Drosophila melanogaster Ucp4A, RH64870p

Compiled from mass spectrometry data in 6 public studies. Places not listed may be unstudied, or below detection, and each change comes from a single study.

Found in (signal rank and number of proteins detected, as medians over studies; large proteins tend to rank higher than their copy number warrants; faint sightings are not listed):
- midgut	rank 720 of 1400 (1 study)
- head	rank 2400 of 5300 (3 studies, 2400 to 3500)
- prepupa	rank 4100 of 6900 (1 study)

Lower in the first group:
- indirect flight muscles of adult Drosophila melanogaster; salm knockdown vs wild type: 4x (n=2)

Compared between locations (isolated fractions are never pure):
- Drosophila melanogaster; jump muscle vs flight muscle: 9x lower (n=2)